Pseudomonas putida Ornithine carbamoyltransferase (argF)

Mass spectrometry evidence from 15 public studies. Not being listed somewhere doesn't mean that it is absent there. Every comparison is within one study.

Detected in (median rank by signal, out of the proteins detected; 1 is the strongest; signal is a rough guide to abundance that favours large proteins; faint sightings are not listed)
cultured cells — rank 710 of 2000 (15 studies, middle half 560 to 750)

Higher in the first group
p-coumarate added to D-alanine and L-malate vs D-alanine and L-malate alone [engineered Pseudomonas putida KT2440 strain grown in M9 minimal medium]: 1.8× (n=3)
isoprenol vs no isoprenol [Pseudomonas putida KT2440 strain HGL0638 cultured in M9 glucose medium]: 1.9× (n=3)
isoprenol vs no isoprenol [Pseudomonas putida KT2440 strain HGL0640 cultured in M9 glucose medium]: 1.7× (n=3)

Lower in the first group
48 h vs 8 h in deepwell plates [Pseudomonas putida KT2440 engineered strain 2595]: 1.7× (n=3)
48 h vs 8 h in tubes [Pseudomonas putida KT2440 engineered strain 2595]: 1.5× (n=3)